Rattus norvegicus Hydroxymethylglutaryl-CoA synthase, mitochondrial (Hmgcs2)

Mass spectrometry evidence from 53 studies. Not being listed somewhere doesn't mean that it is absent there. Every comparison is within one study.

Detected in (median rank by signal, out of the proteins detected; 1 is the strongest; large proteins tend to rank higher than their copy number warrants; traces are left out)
• liver — rank 14 of 3000 (14 studies, middle half 8 to 28)
• ovary — rank 14 of 2400 (1 study)
• primary hepatocytes — rank 28 of 2200 (1 study)
• liver microtissues — rank 25 of 880 (1 study)
• testis — rank 73 of 3000 (4 studies, 50 to 82)
• colon — rank 86 of 1800 (1 study)
• spermatocytes — rank 620 of 4300 (1 study)
• heart ventricle — rank 540 of 2100 (1 study)
• cerebellum molecular layer — rank 880 of 5100 (1 study)
• cerebellar white matter — rank 1100 of 4900 (1 study)
• spermatids — rank 1400 of 4200 (1 study)
• Sertoli cells — rank 1400 of 4400 (1 study)
• neurointermediate lobe of pituitary — rank 2100 of 7400 (2 studies, 2000 to 2100)
• glomerulus — rank 1900 of 6200 (1 study)
• lung — rank 1800 of 5100 (3 studies, 970 to 3000)
• kidney — rank 2400 of 7600 (2 studies, 620 to 4100)
• frontal cortex — rank 2300 of 6700 (1 study)
• trigeminal ganglion — rank 2000 of 4800 (1 study)
• kidney tubules — rank 2300 of 5900 (1 study)
• brain — rank 1800 of 3400 (6 studies, 1000 to 3100)
• hippocampus — rank 2500 of 6800 (4 studies, 1400 to 5000)
• spinal cord — rank 2600 of 6600 (3 studies, 2200 to 2700)
• heart — rank 2300 of 4600 (5 studies, 770 to 4600)
• left atrium — rank 2600 of 5600 (1 study)
• medial amygdala — rank 2400 of 4500 (1 study)
• cortical neurons — rank 2400 of 4700 (1 study)
• lateral septum — rank 2200 of 3800 (1 study)
• right atrium — rank 2800 of 5700 (1 study)
• heart left ventricle — rank 2300 of 3400 (1 study)
• atrial cardiomyocytes — rank 3000 of 4400 (1 study)
• right ventricle — rank 3400 of 5300 (1 study)
• heart primordium — rank 4100 of 7200 (1 study)
• nucleus accumbens — rank 4000 of 5900 (2 studies, 3000 to 5000)

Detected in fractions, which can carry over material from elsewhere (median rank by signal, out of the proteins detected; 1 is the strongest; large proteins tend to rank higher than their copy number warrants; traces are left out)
• liver, microsomes — rank 350 of 5400 (1 study)

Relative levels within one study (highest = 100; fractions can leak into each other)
• liver 100, testis 20, lung 1, skeletal muscle 1, down to kidney 1
• testis 100, lung 4, skeletal muscle 4, kidney 1

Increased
• left brain hemisphere of postnatal day 7 Wistar rat pups; hypoxia-ischemia with placebo vs sham surgery: 2× (n=12)
• right brain hemisphere of postnatal day 7 Wistar rat pups; hypoxia-ischemia with placebo vs sham surgery: 2.1× (n=12)

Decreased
• colon tissue of rats; TNBS-induced ulcerative colitis vs untreated control: 1.9× (n=3)
• colonic epithelial cells isolated from male Wistar Munich rats; bile acid diet (1% w/w, 10 days) vs control diet: 2.4× (n=5)
• hearts of young Sprague-Dawley rats, males and females pooled; doxorubicin vs saline: 2.3× (n=6)
• ventricular heart tissue of 3-week-old rats; Rbm20 knockout vs wild type: 47× (n=8)

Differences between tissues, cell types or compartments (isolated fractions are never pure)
• Rattus norvegicus; brain vs liver: 39× lower (n=3)
• Rattus norvegicus; kidney vs lung: 3.9× lower (n=8, technical repeats)
• heart tissue of rats; left atrium vs left ventricle: 3.7× higher (n=3)
• Rattus norvegicus; liver vs brain: 120× higher (n=8, technical repeats)
• Rattus norvegicus; lung vs kidney: 3.2× higher (n=4)
• Rattus norvegicus; skeletal muscle vs heart: 3.8× higher (n=8, technical repeats)
• Rattus norvegicus; leg muscle vs kidney: 3.6× higher (n=4)
• Rattus norvegicus; testis vs liver, both fresh frozen: 2.4× lower (n=4)
• Rattus norvegicus; testis vs kidney: 89× higher (n=4)
• Rattus norvegicus; testis vs liver: 3.7× lower (n=3)